# Pseudomonas putida dnaA – Chromosomal replication initiator protein DnaA [P0A116]

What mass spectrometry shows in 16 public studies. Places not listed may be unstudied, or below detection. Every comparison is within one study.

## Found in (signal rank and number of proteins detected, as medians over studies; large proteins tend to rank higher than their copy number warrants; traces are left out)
cultured cells	no. 710 of 2000 (15 studies, middle half 560 to 860)

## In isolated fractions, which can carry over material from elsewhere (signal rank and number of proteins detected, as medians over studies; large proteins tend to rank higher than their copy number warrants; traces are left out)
cultured cells, membranes	no. 530 of 2400 (1 study)

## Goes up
gacA deletion vs parent strain, in engineered Pseudomonas putida KT2440 strain 2162 cells: 1.6× (n=4)
1 g/L isoprenol vs glucose, in Pseudomonas putida KT2440 wild-type cells carrying plasmid pTE518: 1.6× (n=2)

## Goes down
48 h vs 8 h in tubes, in Pseudomonas putida KT2440 engineered strain 2595: 1.8× (n=3)
CRISPRi PP_0368+PP_0528+PP_0812 vs control strain, in Pseudomonas putida KT2440 CRISPRi strains engineered for isoprenol production: 2.3× (n=3)
CRISPRi PP_0812+PP_0813 vs control strain, in Pseudomonas putida KT2440 CRISPRi strains engineered for isoprenol production: 2.1× (n=3)